Bacillus subtilis yycI Two-component system WalR/WalK regulatory protein YycI [Q45612]

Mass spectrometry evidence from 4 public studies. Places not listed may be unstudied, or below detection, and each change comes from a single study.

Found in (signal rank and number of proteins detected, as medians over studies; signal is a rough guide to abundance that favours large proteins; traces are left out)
- cultured cells  rank 1200 of 2000 (2 studies, 1100 to 1200)
- pellicle biofilm  rank 1700 of 2500 (1 study)

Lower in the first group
- Bacillus subtilis PY79 wild-type cells | 3% ethanol (60 min) vs untreated | quantified only in WT untreated (n=3)
- Bacillus subtilis PY79 cells with stop codons in rsbRA and rsbS and deletion of other stressosome components | 3% ethanol (60 min) vs untreated, in rsbRA/rsbS stop-codon strain | quantified only in Stop untreated (n=3)